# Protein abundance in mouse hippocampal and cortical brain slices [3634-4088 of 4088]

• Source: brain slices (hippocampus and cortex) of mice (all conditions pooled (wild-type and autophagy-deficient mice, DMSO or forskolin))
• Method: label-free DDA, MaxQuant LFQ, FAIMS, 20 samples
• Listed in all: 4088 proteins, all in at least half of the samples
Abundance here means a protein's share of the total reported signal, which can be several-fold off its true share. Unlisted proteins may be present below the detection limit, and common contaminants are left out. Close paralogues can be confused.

gene,protein,abundance (ppm),seen in
Memo1,Protein MEMO1,7.8,20/20
Kifc2,Kinesin-like protein KIFC2,7.8,16/20
Pik3cb,"Phosphatidylinositol 4,5-bisphosphate 3-kinase catalytic subunit beta isoform",7.8,17/20
Rhof,Rho-related GTP-binding protein RhoF,7.8,16/20
Ap3b1,AP-3 complex subunit beta-1,7.7,14/20
Lama2,Laminin subunit alpha-2,7.7,20/20
Gtf2f1,General transcription factor IIF subunit 1,7.7,11/20
Irgm1,Immunity-related GTPase family M protein 1,7.7,19/20
Arid1b,AT-rich interactive domain-containing protein 1B,7.7,18/20
Pals1,Protein PALS1,7.7,20/20
Ids,Iduronate 2-sulfatase,7.7,19/20
Exd2,Exonuclease 3'-5' domain-containing protein 2,7.7,20/20
Lrrc8c,Volume-regulated anion channel subunit LRRC8C,7.6,20/20
Adcy3,Adenylate cyclase type 3,7.6,19/20
Ppp6c,Serine/threonine-protein phosphatase 6 catalytic subunit,7.6,16/20
Man1b1,"Endoplasmic reticulum mannosyl-oligosaccharide 1,2-alpha-mannosidase",7.6,16/20
Dhx36,ATP-dependent DNA/RNA helicase DHX36,7.6,20/20
Bbs7,BBSome complex member BBS7,7.6,20/20
Csk,Tyrosine-protein kinase CSK,7.6,20/20
Prrc2b,Protein PRRC2B,7.6,18/20
Sipa1l2,Signal-induced proliferation-associated 1-like protein 2,7.6,17/20
Tcf20,Transcription factor 20,7.6,20/20
Kyat1,Kynurenine--oxoglutarate transaminase 1,7.6,20/20
Chm,Rab proteins geranylgeranyltransferase component A 1,7.5,20/20
Stx16,Syntaxin-16,7.5,19/20
Isca1,"Iron-sulfur cluster assembly 1 homolog, mitochondrial",7.5,18/20
Smarcal1,SWI/SNF-related matrix-associated actin-dependent regulator of chromatin subfamily A-like protein 1,7.5,19/20
Ints3,Integrator complex subunit 3,7.5,13/20
Rabepk,Rab9 effector protein with kelch motifs,7.4,17/20
Cep131,Centrosomal protein of 131 kDa,7.4,19/20
Ndufaf5,"Arginine-hydroxylase NDUFAF5, mitochondrial",7.4,15/20
Rcc2,Protein RCC2,7.4,15/20
Lrfn5,Leucine-rich repeat and fibronectin type-III domain-containing protein 5,7.4,15/20
Lrrtm1,Leucine-rich repeat transmembrane neuronal protein 1,7.4,20/20
Slc2a13,Proton myo-inositol cotransporter,7.3,19/20
Nat14,Probable N-acetyltransferase 14,7.3,17/20
Pak1ip1,p21-activated protein kinase-interacting protein 1,7.3,20/20
Cog7,Conserved oligomeric Golgi complex subunit 7,7.3,19/20
Uqcc1,Ubiquinol-cytochrome c reductase complex assembly factor 1,7.3,17/20
Grik2,"Glutamate receptor ionotropic, kainate 2",7.3,16/20
Hdac3,Histone deacetylase 3,7.3,17/20
Ehd4,EH domain-containing protein 4,7.3,13/20
Lrrc40,Leucine-rich repeat-containing protein 40,7.3,17/20
Sec14l1,SEC14-like protein 1,7.3,17/20
Smchd1,Structural maintenance of chromosomes flexible hinge domain-containing protein 1,7.3,10/20
Wwp1,NEDD4-like E3 ubiquitin-protein ligase WWP1,7.2,19/20
Nrbf2,Nuclear receptor-binding factor 2,7.2,14/20
Slc7a14,Solute carrier family 7 member 14,7.2,17/20
Mapk9,Mitogen-activated protein kinase 9,7.2,15/20
Macrod2,ADP-ribose glycohydrolase MACROD2,7.2,15/20
Tnpo1,Transportin-1,7.2,18/20
Clptm1,Putative lipid scramblase CLPTM1,7.2,13/20
Dzip3,E3 ubiquitin-protein ligase DZIP3,7.2,19/20
Mrpl21,Large ribosomal subunit protein bL21m,7.1,20/20
Chn1,N-chimaerin,7.1,19/20
Mical1,[F-actin]-monooxygenase MICAL1,7.1,14/20
Chmp2b,Charged multivesicular body protein 2b,7.1,17/20
Hexim1,Protein HEXIM1,7.1,15/20
Matk,Megakaryocyte-associated tyrosine-protein kinase,7.1,15/20
Gpc5,Glypican-5,7.1,17/20
Luc7l3,Luc7-like protein 3,7.1,17/20
Ccdc43,Coiled-coil domain-containing protein 43,7,20/20
Noct,Nocturnin,7,20/20
Banf1,Barrier-to-autointegration factor,7,10/20
Mrpl27,Large ribosomal subunit protein bL27m,7,13/20
Dennd4a,DENN domain containing 4A,7,20/20
Comtd1,Catechol O-methyltransferase domain-containing protein 1,7,15/20
Sra1,Steroid receptor RNA activator 1,7,20/20
Qrsl1,"Glutamyl-tRNA(Gln) amidotransferase subunit A, mitochondrial",7,11/20
Ptprk,Receptor-type tyrosine-protein phosphatase kappa,7,18/20
Rgs12,Regulator of G-protein signaling 12,6.9,15/20
Lmcd1,LIM and cysteine-rich domains protein 1,6.9,16/20
Elapor1,Endosome/lysosome-associated apoptosis and autophagy regulator 1,6.9,18/20
Kcnq5,Potassium voltage-gated channel subfamily KQT member 5,6.9,20/20
Zmpste24,CAAX prenyl protease 1 homolog,6.9,17/20
Fto,Alpha-ketoglutarate-dependent dioxygenase FTO,6.9,15/20
Unc119b,Protein unc-119 homolog B,6.9,19/20
Kif1b,Kinesin-like protein KIF1B,6.9,16/20
Chn2,Chimaerin,6.9,20/20
Hsd17b8,(3R)-3-hydroxyacyl-CoA dehydrogenase,6.9,19/20
Cygb,Cytoglobin,6.9,19/20
Wdr59,GATOR2 complex protein WDR59,6.9,14/20
Hars2,"Histidine--tRNA ligase, mitochondrial",6.8,14/20
Lama1,Laminin subunit alpha-1,6.8,17/20
Phaf1,Phagosome assembly factor 1,6.8,14/20
Col6a3,"Collagen, type VI, alpha 3",6.8,18/20
Tnk2,Activated CDC42 kinase 1,6.8,17/20
Supt6h,Transcription elongation factor SPT6,6.7,20/20
Klhl11,Kelch-like protein 11,6.7,19/20
Pex1,Peroxisomal ATPase PEX1,6.7,12/20
Kcnh7,Voltage-gated inwardly rectifying potassium channel KCNH7,6.7,17/20
Mms19,MMS19 nucleotide excision repair protein homolog,6.6,14/20
Specc1l,Cytospin-A,6.6,14/20
Limk1,LIM domain kinase 1,6.6,20/20
Csmd1,CUB and sushi domain-containing protein 1,6.6,20/20
Tbk1,Serine/threonine-protein kinase TBK1,6.6,15/20
Pla2g6,85/88 kDa calcium-independent phospholipase A2,6.6,14/20
Xpot,Exportin-T,6.6,11/20
Tubgcp6,Gamma-tubulin complex component 6,6.6,17/20
Pbxip1,Pre-B-cell leukemia transcription factor-interacting protein 1,6.6,16/20
Atg3,Ubiquitin-like-conjugating enzyme ATG3,6.6,17/20
Skic3,Superkiller complex protein 3,6.6,19/20
Ptdss1,Phosphatidylserine synthase 1,6.5,11/20
Matn4,Matrilin-4,6.5,18/20
Pnpla6,Patatin-like phospholipase domain-containing protein 6,6.5,14/20
Thumpd1,THUMP domain-containing protein 1,6.5,19/20
Dock10,Dedicator of cytokinesis protein 10,6.5,19/20
Ciao1,Probable cytosolic iron-sulfur protein assembly protein CIAO1,6.4,17/20
Niban2,Protein Niban 2,6.4,20/20
Ncbp2,Nuclear cap-binding protein subunit 2,6.4,10/20
Tdrd3,Tudor domain-containing protein 3,6.4,15/20
Mctp1,Multiple C2 and transmembrane domain-containing protein 1,6.4,17/20
Nrbp1,Nuclear receptor-binding protein,6.4,11/20
Fbxo42,F-box only protein 42,6.4,18/20
Hmgn5,High mobility group nucleosome-binding domain-containing protein 5,6.4,19/20
Reln,Reelin,6.4,19/20
Tbc1d15,TBC1 domain family member 15,6.4,19/20
Grk6,G protein-coupled receptor kinase 6,6.3,19/20
Ppp2r5b,Serine/threonine-protein phosphatase 2A 56 kDa regulatory subunit beta isoform,6.3,20/20
Myl9,Myosin regulatory light polypeptide 9,6.3,17/20
Vamp7,Vesicle-associated membrane protein 7,6.3,10/20
Slitrk1,SLIT and NTRK-like protein 1,6.3,17/20
Pum2,Pumilio homolog 2,6.3,13/20
Tmem214,Transmembrane protein 214,6.3,19/20
Nsg2,Neuronal vesicle trafficking-associated protein 2,6.3,17/20
Acot8,Acyl-coenzyme A thioesterase 8,6.3,18/20
Ube2g1,Ubiquitin-conjugating enzyme E2 G1,6.3,13/20
Upf3b,UPF3 regulator of nonsense transcripts homolog B (yeast),6.3,20/20
Nubpl,Iron-sulfur cluster transfer protein NUBPL,6.3,13/20
Hspa14,Heat shock 70 kDa protein 14,6.2,20/20
Micall1,MICAL-like protein 1,6.2,19/20
Nudt18,8-oxo-dGDP phosphatase NUDT18,6.2,16/20
Irf2bpl,Probable E3 ubiquitin-protein ligase IRF2BPL,6.2,20/20
Kmt2d,Histone-lysine N-methyltransferase 2D,6.2,11/20
Gid8,Glucose-induced degradation protein 8 homolog,6.2,11/20
Diaph2,Protein diaphanous homolog 2,6.2,11/20
Iqgap1,Ras GTPase-activating-like protein IQGAP1,6.1,16/20
Rprd1a,Regulation of nuclear pre-mRNA domain-containing protein 1A,6.1,17/20
Dnajb14,DnaJ homolog subfamily B member 14,6.1,20/20
Usp46/Usp12,Ubiquitin carboxyl-terminal hydrolase 46,6.1,10/20
Os9,Protein OS-9,6.1,20/20
Nfat5,Nuclear factor of activated T-cells 5,6.1,20/20
Sel1l,Protein sel-1 homolog 1,6,12/20
Cnst,Consortin,6,20/20
Itih2,Inter-alpha-trypsin inhibitor heavy chain H2,6,17/20
Gpcpd1,Glycerophosphocholine phosphodiesterase GPCPD1,6,12/20
Amdhd2,N-acetylglucosamine-6-phosphate deacetylase,6,19/20
Ramac,RNA guanine-N7 methyltransferase activating subunit,6,15/20
Fam13c,Protein FAM13C,6,14/20
Csnk1g2,Casein kinase I isoform gamma-2,6,14/20
Odr4,Protein odr-4 homolog,5.9,19/20
Get4,Golgi to ER traffic protein 4 homolog,5.9,19/20
Snx18,Sorting nexin-18,5.9,16/20
Wdr81,WD repeat-containing protein 81,5.9,17/20
Osbpl7,Oxysterol-binding protein,5.9,20/20
Slc24a3,Sodium/potassium/calcium exchanger 3,5.9,14/20
Ksr2,Kinase suppressor of Ras 2,5.8,18/20
Bcl11a,BCL11 transcription factor A,5.8,17/20
Plcb3,"1-phosphatidylinositol 4,5-bisphosphate phosphodiesterase beta-3",5.8,19/20
Cast,Calpastatin,5.8,20/20
Peak1,Inactive tyrosine-protein kinase PEAK1,5.8,18/20
Osbpl9,Oxysterol-binding protein-related protein 9,5.8,19/20
Lpcat4,Lysophospholipid acyltransferase LPCAT4,5.8,20/20
Yif1b,Protein YIF1B,5.8,18/20
Borcs7,BLOC-1-related complex subunit 7,5.7,17/20
Mtus2,Microtubule-associated tumor suppressor candidate 2 homolog,5.7,19/20
Srek1,Splicing regulatory glutamine/lysine-rich protein 1,5.7,16/20
Arhgap33,Rho GTPase-activating protein 33,5.7,16/20
Esyt1,Extended synaptotagmin-1,5.7,20/20
Tor1a,Torsin-1A,5.7,14/20
Entpd1,Ectonucleoside triphosphate diphosphohydrolase 1,5.7,19/20
Tmem43,Transmembrane protein 43,5.7,19/20
Elapor2,Endosome/lysosome-associated apoptosis and autophagy regulator family member 2,5.7,20/20
Coq8a,"Atypical kinase COQ8A, mitochondrial",5.7,20/20
Arpin,Arpin,5.6,19/20
Nsmf,NMDA receptor synaptonuclear signaling and neuronal migration factor,5.6,13/20
Mrpl15,Large ribosomal subunit protein uL15m,5.6,11/20
Plpp1,Phospholipid phosphatase 1,5.6,10/20
Smpd2,Sphingomyelin phosphodiesterase 2,5.6,18/20
Mipep,Mitochondrial intermediate peptidase,5.5,12/20
Stx6,Syntaxin-6,5.5,15/20
Uros,Uroporphyrinogen-III synthase,5.5,14/20
H2-D1,"H-2 class I histocompatibility antigen, D-B alpha chain",5.5,19/20
Mybbp1a,Myb-binding protein 1A,5.5,19/20
Akap11,A kinase anchor protein 11,5.5,14/20
Fubp3,Far upstream element (FUSE) binding protein 3,5.4,12/20
Foxj3,Forkhead box protein J3,5.4,13/20
B630019K06Rik,RIKEN cDNA B630019K06 gene,5.4,10/20
Tph2,Tryptophan 5-hydroxylase 2,5.4,18/20
Hddc2,5'-deoxynucleotidase HDDC2,5.4,20/20
Daam2,Disheveled-associated activator of morphogenesis 2,5.4,17/20
Mrps6,Small ribosomal subunit protein bS6m,5.4,18/20
Dglucy,"D-glutamate cyclase, mitochondrial",5.4,20/20
Prkab1,5'-AMP-activated protein kinase subunit beta-1,5.4,16/20
Mtmr6,"Phosphatidylinositol-3,5-bisphosphate 3-phosphatase MTMR6",5.3,16/20
Sdf4,45 kDa calcium-binding protein,5.3,15/20
Actl6b,Actin-like protein 6B,5.3,14/20
Bnip3,BCL2/adenovirus E1B 19 kDa protein-interacting protein 3,5.3,18/20
Myo9a,Unconventional myosin-IXa,5.3,19/20
Mon1b,Vacuolar fusion protein MON1 homolog B,5.3,15/20
Ephb6,Ephrin type-B receptor 6,5.3,19/20
Retreg1,Reticulophagy regulator 1,5.3,14/20
Clcn4,H(+)/Cl(-) exchange transporter 4,5.2,10/20
Cavin1,Caveolae-associated protein 1,5.2,10/20
Abl1,Tyrosine-protein kinase ABL1,5.2,17/20
Flywch1,FLYWCH-type zinc finger-containing protein 1,5.2,17/20
Pelo,Protein pelota homolog,5.2,14/20
Spry2,Protein sprouty homolog 2,5.2,11/20
Mrps30,Large ribosomal subunit protein mL65,5.2,15/20
Pls1,Plastin-1,5.2,15/20
Tnfaip8l3,Tumor necrosis factor alpha-induced protein 8-like protein 3,5.2,16/20
Ctbs,Di-N-acetylchitobiase,5.2,15/20
Rab9b,Ras-related protein Rab-9B,5.1,16/20
Cnr1,Cannabinoid receptor 1,5.1,15/20
Cyp2j9,unspecific monooxygenase,5.1,18/20
Smg1,Serine/threonine-protein kinase SMG1,5.1,19/20
Pomgnt2,"Protein O-linked-mannose beta-1,4-N-acetylglucosaminyltransferase 2",5.1,13/20
Slit3,Slit homolog 3 protein,5.1,18/20
Prpf3,U4/U6 small nuclear ribonucleoprotein Prp3,5.1,19/20
Plpp3,Phospholipid phosphatase 3,5.1,14/20
Kcnq3,Potassium voltage-gated channel subfamily KQT member 3,5.1,13/20
Wdtc1,WD and tetratricopeptide repeats protein 1,5.1,17/20
Daglb,Diacylglycerol lipase-beta,5.1,14/20
Eif4e2,Eukaryotic translation initiation factor 4E type 2,5,13/20
Itpr2,"Inositol 1,4,5-trisphosphate-gated calcium channel ITPR2",5,15/20
Ctnnbl1,Beta-catenin-like protein 1,5,18/20
Rusf1,RUS family member 1,5,13/20
Gipc1,PDZ domain-containing protein GIPC1,4.9,11/20
Fbxo22,F-box only protein 22,4.9,20/20
Fga,Fibrinogen alpha chain,4.9,19/20
Dbr1,Lariat debranching enzyme,4.9,16/20
Srpk1,SRSF protein kinase 1,4.9,18/20
Dtd1,D-aminoacyl-tRNA deacylase 1,4.9,13/20
Sec23b,Protein transport protein Sec23B,4.9,18/20
Samd14,Sterile alpha motif domain-containing protein 14,4.8,19/20
Mfsd4a,Major facilitator superfamily domain-containing protein 4A,4.8,15/20
Lclat1,Lysocardiolipin acyltransferase 1,4.8,10/20
Cd38,ADP-ribosyl cyclase/cyclic ADP-ribose hydrolase 1,4.8,15/20
Ints9,Integrator complex subunit 9,4.8,18/20
Ano6,Anoctamin-6,4.8,19/20
Spin1,Spindlin-1,4.8,19/20
Ranbp10,Ran-binding protein 10,4.8,14/20
Sdsl,Serine dehydratase-like,4.8,16/20
Ncor2,Nuclear receptor corepressor 2,4.8,19/20
Coro6,Coronin-6,4.7,11/20
Aass,"Alpha-aminoadipic semialdehyde synthase, mitochondrial",4.7,15/20
Gramd4,GRAM domain-containing protein 4,4.7,15/20
Gigyf1,GRB10-interacting GYF protein 1,4.7,17/20
Myo1c,Unconventional myosin-Ic,4.7,20/20
Srgap1,SLIT-ROBO Rho GTPase-activating protein 1,4.7,20/20
Msto1,Protein misato homolog 1,4.7,20/20
Acap3,"Arf-GAP with coiled-coil, ANK repeat and PH domain-containing protein",4.6,19/20
Asic1,Acid-sensing ion channel 1,4.6,17/20
Lrrc8d,Volume-regulated anion channel subunit LRRC8D,4.6,16/20
Cnih2,Protein cornichon homolog 2,4.6,17/20
Kndc1,Kinase non-catalytic C-lobe domain-containing protein 1,4.6,18/20
Fam171a1,"Family with sequence similarity 171, member A1",4.6,13/20
B3glct,"Beta-1,3-glucosyltransferase",4.6,12/20
Srsf4,Serine/arginine-rich splicing factor 4,4.6,14/20
Trpm3,Transient receptor potential cation channel subfamily M member 3,4.6,18/20
Zc3hc1,Zinc finger C3HC-type protein 1,4.6,18/20
Mapk8ip1,C-Jun-amino-terminal kinase-interacting protein 1,4.6,13/20
Smg9,Nonsense-mediated mRNA decay factor SMG9,4.5,16/20
Htra1,Serine protease HTRA1,4.5,19/20
B4gat1,"Beta-1,4-glucuronyltransferase 1",4.5,15/20
Kyat3,Kynurenine--oxoglutarate transaminase 3,4.5,16/20
Cnpy3,Protein canopy homolog 3,4.5,11/20
Xpr1,Solute carrier family 53 member 1,4.5,13/20
Yod1,Ubiquitin thioesterase OTU1,4.4,19/20
Cep97,Centrosomal protein of 97 kDa,4.4,15/20
Pomk,Protein O-mannose kinase,4.4,17/20
Eps8,Epidermal growth factor receptor kinase substrate 8,4.4,20/20
Cdh8,Cadherin-8,4.4,14/20
Brox,BRO1 domain-containing protein BROX,4.4,12/20
Bop1,Ribosome biogenesis protein BOP1,4.4,16/20
Cacnb2,Voltage-dependent L-type calcium channel subunit beta-2,4.4,20/20
Mapkap1,Target of rapamycin complex 2 subunit MAPKAP1,4.4,11/20
Pde12,"2',5'-phosphodiesterase 12",4.3,11/20
Cdh6,Cadherin-6,4.3,14/20
Gmds,"GDP-mannose 4,6 dehydratase",4.3,12/20
Akap1,"A-kinase anchor protein 1, mitochondrial",4.3,13/20
Scn3b,Sodium channel regulatory subunit beta-3,4.3,12/20
Gsdme,Gasdermin-E,4.3,11/20
Cstf1,Cleavage stimulation factor subunit 1,4.3,12/20
Ppp1r16b,Protein phosphatase 1 regulatory inhibitor subunit 16B,4.3,12/20
Fam241b,Protein FAM241B,4.2,13/20
Tnrc6b,Trinucleotide repeat-containing gene 6B protein,4.2,19/20
Dync2h1,Cytoplasmic dynein 2 heavy chain 1,4.2,18/20
Slc25a13,"Electrogenic aspartate/glutamate antiporter SLC25A13, mitochondrial",4.2,15/20
Pacs2,Phosphofurin acidic cluster sorting protein 2,4.2,20/20
Akap8,A-kinase anchor protein 8,4.2,16/20
Nprl3,GATOR1 complex protein NPRL3,4.2,16/20
Gmppa,Mannose-1-phosphate guanylyltransferase regulatory subunit alpha,4.2,14/20
Itch,E3 ubiquitin-protein ligase Itchy,4.1,20/20
Tub,Tubby protein,4.1,16/20
Ptk7,Inactive tyrosine-protein kinase 7,4.1,13/20
Aars2,"Alanine--tRNA ligase, mitochondrial",4.1,15/20
Rab8b,Ras-related protein Rab-8B,4.1,18/20
Rnf112,RING finger protein 112,4,14/20
Pla2g7,Platelet-activating factor acetylhydrolase,4,13/20
Pnma8b,PNMA family member 8B,4,11/20
Wdr20,WD repeat-containing protein 20,4,11/20
Ppt2,Lysosomal thioesterase PPT2,4,17/20
Cdk9,Cyclin-dependent kinase 9,3.9,10/20
Nup188,Nucleoporin NUP188,3.9,17/20
Tinagl1,Tubulointerstitial nephritis antigen-like,3.9,14/20
Chat,Choline O-acetyltransferase,3.9,20/20
Gba1,Lysosomal acid glucosylceramidase,3.9,17/20
Tcof1,Treacle protein,3.9,16/20
Slc25a40,Mitochondrial glutathione transporter SLC25A40,3.9,19/20
Lrch2,Leucine-rich repeat and calponin homology domain-containing protein 2,3.9,20/20
Prpf40b,Pre-mRNA-processing factor 40 homolog B,3.9,19/20
Map3k12,Mitogen-activated protein kinase kinase kinase 12,3.9,16/20
Inip,SOSS complex subunit C,3.8,18/20
Lrsam1,E3 ubiquitin-protein ligase LRSAM1,3.8,17/20
Vps9d1,VPS9 domain-containing protein 1,3.8,15/20
Inpp5b,"Type II inositol 1,4,5-trisphosphate 5-phosphatase",3.8,11/20
Sart1,U4/U6.U5 tri-snRNP-associated protein 1,3.8,14/20
Ankrd17,Ankyrin repeat domain-containing protein 17,3.8,15/20
Cnnm3,Metal transporter CNNM3,3.8,12/20
Qtrt2,Queuine tRNA-ribosyltransferase accessory subunit 2,3.8,17/20
Ctu1,Cytoplasmic tRNA 2-thiolation protein 1,3.7,18/20
Tpd52l1,Tumor protein D53,3.7,12/20
Golga4,Golgin subfamily A member 4,3.7,12/20
Lamtor2,Ragulator complex protein LAMTOR2,3.7,14/20
Commd9,COMM domain-containing protein 9,3.7,11/20
Nudt16,U8 snoRNA-decapping enzyme,3.7,20/20
Rpp30,Ribonuclease P protein subunit p30,3.6,19/20
Fbxw5,F-box/WD repeat-containing protein 5,3.6,10/20
Nt5c1a,Cytosolic 5'-nucleotidase 1A,3.6,18/20
Cnn3,Calponin-3,3.6,10/20
Ago1,Protein argonaute-1,3.6,13/20
Fgf1,Fibroblast growth factor 1,3.6,14/20
Senp3,Sentrin-specific protease 3,3.6,14/20
Samhd1,Deoxynucleoside triphosphate triphosphohydrolase SAMHD1,3.6,17/20
Pnisr,Arginine/serine-rich protein PNISR,3.5,20/20
Dennd11,DENN domain-containing protein 11,3.5,14/20
Npl,N-acetylneuraminate lyase,3.5,12/20
Tcaf1,TRPM8 channel-associated factor 1,3.5,12/20
Plek,Pleckstrin,3.5,18/20
Akt1s1,Proline-rich AKT1 substrate 1,3.4,14/20
Tstd3,Thiosulfate sulfurtransferase/rhodanese-like domain-containing protein 3,3.4,11/20
Clic1,Chloride intracellular channel protein 1,3.4,16/20
Sharpin,Sharpin,3.4,19/20
Adarb1,Double-stranded RNA-specific editase 1,3.4,12/20
Sepsecs,O-phosphoseryl-tRNA(Sec) selenium transferase,3.3,17/20
Atrnl1,Attractin-like protein 1,3.3,12/20
Pepd,Xaa-Pro dipeptidase,3.3,15/20
Nek7,Serine/threonine-protein kinase Nek7,3.2,12/20
Dhx29,ATP-dependent RNA helicase DHX29,3.2,14/20
Dcun1d1,DCN1-like protein 1,3.2,10/20
Smad2/Smad3,Mothers against decapentaplegic homolog 2,3.2,12/20
Gtf3c4,General transcription factor 3C polypeptide 4,3.2,15/20
Cog3,Conserved oligomeric Golgi complex subunit 3,3.2,13/20
Rapgef1,CRK SH3-binding GNRP,3.2,14/20
Rnf2,E3 ubiquitin-protein ligase RING2,3.2,11/20
Ldah,Lipid droplet-associated hydrolase,3.2,14/20
Map4k2,Mitogen-activated protein kinase kinase kinase kinase 2,3.2,11/20
Spata2,Spermatogenesis-associated protein 2,3.1,11/20
Zc3h14,Zinc finger CCCH domain-containing protein 14,3.1,10/20
Anpep,Aminopeptidase N,3.1,15/20
Nectin3,Nectin-3,3.1,15/20
Plxna3,Plexin-A3,3.1,17/20
Shoc2,Leucine-rich repeat protein SHOC-2,3.1,12/20
Tmf1,TATA element modulatory factor,3,20/20
Atf2,Cyclic AMP-dependent transcription factor ATF-2,3,12/20
Tubgcp4,Gamma-tubulin complex component 4,3,19/20
Tspan15,Tetraspanin-15,3,18/20
Mtx3,Metaxin,3,12/20
Spats2l,SPATS2-like protein,3,11/20
Plekhm2,Pleckstrin homology domain-containing family M member 2,3,11/20
Nr3c1,Glucocorticoid receptor,3,17/20
Terf2ip,Telomeric repeat-binding factor 2-interacting protein 1,3,15/20
Zc3h18,Zinc finger CCCH domain-containing protein 18,3,18/20
Sec11a,Signal peptidase complex catalytic subunit SEC11A,3,19/20
Prkra,Interferon-inducible double-stranded RNA-dependent protein kinase activator A,3,15/20
Ubash3b,Ubiquitin-associated and SH3 domain-containing protein B,2.9,12/20
Szrd1,SUZ RNA-binding domain-containing,2.9,12/20
Pom121,Nuclear envelope pore membrane protein POM 121,2.8,14/20
Fat3,Protocadherin Fat 3,2.8,19/20
Fat1,FAT atypical cadherin 1,2.8,11/20
Commd10,COMM domain-containing protein 10,2.8,15/20
Csmd3,CUB and sushi domain-containing protein 3,2.8,20/20
Gprasp1,G-protein coupled receptor-associated sorting protein 1,2.8,18/20
Jakmip2,Janus kinase and microtubule interacting protein 2,2.7,10/20
Chrna4,Neuronal acetylcholine receptor subunit alpha-4,2.7,13/20
Lrfn4,Leucine-rich repeat and fibronectin type-III domain-containing protein 4,2.7,11/20
Ptpn3,Tyrosine-protein phosphatase non-receptor type 3,2.7,12/20
Gnpat,Dihydroxyacetone phosphate acyltransferase,2.7,12/20
Mttp,Microsomal triglyceride transfer protein large subunit,2.7,17/20
Gde1,Glycerophosphodiester phosphodiesterase 1,2.7,12/20
Phlpp1,PH domain leucine-rich repeat-containing protein phosphatase 1,2.7,12/20
Rbbp5,Retinoblastoma-binding protein 5,2.7,11/20
Cobl,Protein cordon-bleu,2.6,18/20
Elp5,Elongator complex protein 5,2.6,13/20
Pex6,Peroxisomal ATPase PEX6,2.6,20/20
Plrg1,Pleiotropic regulator 1,2.6,11/20
Slc4a7,Sodium bicarbonate cotransporter 3,2.6,11/20
Cnot7,CCR4-NOT transcription complex subunit 7,2.6,14/20
Zmym2,Zinc finger MYM-type protein 2,2.6,16/20
Susd2,Sushi domain-containing protein 2,2.5,17/20
Grm8,Metabotropic glutamate receptor 8,2.5,11/20
Rnf40,E3 ubiquitin-protein ligase BRE1B,2.5,10/20
Urgcp,Up-regulator of cell proliferation,2.5,17/20
Ctdp1,RNA polymerase II subunit A C-terminal domain phosphatase,2.5,12/20
Lemd3,Inner nuclear membrane protein Man1,2.4,10/20
Col4a2,Collagen alpha-2(IV) chain,2.4,14/20
Frmd4a,FERM domain-containing protein 4A,2.4,10/20
Polr3a,DNA-directed RNA polymerase,2.4,18/20
Ppip5k2,Inositol hexakisphosphate and diphosphoinositol-pentakisphosphate kinase 2,2.4,18/20
Naprt,Nicotinate phosphoribosyltransferase,2.4,14/20
Ttc3,E3 ubiquitin-protein ligase TTC3,2.4,18/20
Ankrd13a,Ankyrin repeat domain-containing protein 13A,2.4,18/20
Hlcs,Biotin--protein ligase,2.4,13/20
Dhrs7b,Dehydrogenase/reductase SDR family member 7B,2.4,19/20
Snx24,Sorting nexin-24,2.3,16/20
Unc13b,Protein unc-13 homolog B,2.3,18/20
Poglut1,Protein O-glucosyltransferase 1,2.3,11/20
Mrpl46,Large ribosomal subunit protein mL46,2.3,10/20
Nacad,NAC-alpha domain-containing protein 1,2.3,11/20
Adnp,Activity-dependent neuroprotector homeobox protein,2.3,11/20
Tfip11,Tuftelin-interacting protein 11,2.2,12/20
Fam177a1,Protein FAM177A1,2.2,10/20
Etnppl,Ethanolamine-phosphate phospho-lyase,2.2,10/20
Cemip2,Cell surface hyaluronidase,2.2,15/20
Sash1,SAM and SH3 domain-containing protein 1,2.2,15/20
Nbr1,Next to BRCA1 gene 1 protein,2.2,12/20
Aatk,Serine/threonine-protein kinase LMTK1,2.2,16/20
Cdk16,Cyclin-dependent kinase 16,2.1,18/20
Ptpn4,Tyrosine-protein phosphatase non-receptor type 4,2,10/20
Irf2bp2,Interferon regulatory factor 2-binding protein 2,2,20/20
Hcn3,Potassium/sodium hyperpolarization-activated cyclic nucleotide-gated channel 3,2,14/20
Sod3,Extracellular superoxide dismutase [Cu-Zn],1.9,10/20
Lrrk2,Leucine-rich repeat serine/threonine-protein kinase 2,1.9,16/20
Unc119,Protein unc-119 homolog A,1.9,10/20
Neto2,Neuropilin and tolloid-like protein 2,1.9,14/20
Pecam1,Platelet endothelial cell adhesion molecule,1.8,11/20
QNG1,Queuosine 5'-phosphate N-glycosylase/hydrolase,1.8,15/20
Spta1,"Spectrin alpha chain, erythrocytic 1",1.8,13/20
Ppp1r10,Serine/threonine-protein phosphatase 1 regulatory subunit 10,1.7,14/20
Slc22a17,Solute carrier family 22 member 17,1.7,15/20
Ints7,Integrator complex subunit 7,1.7,14/20
Cabp1,Calcium-binding protein 1,1.7,11/20
Btbd10,BTB/POZ domain-containing protein 10,1.6,10/20
Kcnj9,G protein-activated inward rectifier potassium channel 3,1.6,10/20
Ankrd40,Ankyrin repeat domain-containing protein 40,1.5,14/20
Ppil4,Peptidyl-prolyl cis-trans isomerase-like 4,1.5,11/20
Erbb4,Receptor tyrosine-protein kinase erbB-4,1.5,18/20
Ryr3,Ryanodine receptor 3,1.4,11/20
Dok7,Protein Dok-7,1.4,13/20
Bin2,Bridging integrator 2,1.4,10/20
Adam15,Disintegrin and metalloproteinase domain-containing protein 15,1.3,14/20
Eml5,Echinoderm microtubule-associated protein-like 5,1.3,17/20
Shisa6,Protein shisa-6,1.1,13/20
Usp33,Ubiquitin carboxyl-terminal hydrolase 33,0.9,12/20